snd1, Staphylococcal nuclease domain-containing protein, Xenopus tropicalis

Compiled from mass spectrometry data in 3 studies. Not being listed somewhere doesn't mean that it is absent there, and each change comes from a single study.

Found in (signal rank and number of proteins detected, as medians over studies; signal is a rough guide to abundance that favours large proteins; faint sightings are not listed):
* embryo — #83 of 1900 (1 study)
* back skin — #210 of 2100 (1 study)
* toe tip with claw — #280 of 2100 (1 study)
* toe tip — #330 of 2300 (1 study)

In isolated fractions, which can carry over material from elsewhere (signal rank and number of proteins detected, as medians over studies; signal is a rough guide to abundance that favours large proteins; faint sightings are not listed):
* skin, stratum corneum — #130 of 1200 (1 study)

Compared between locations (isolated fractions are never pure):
* Xenopus tropicalis | clawless outer toe tips vs back skin | 1.8-fold lower (n=3)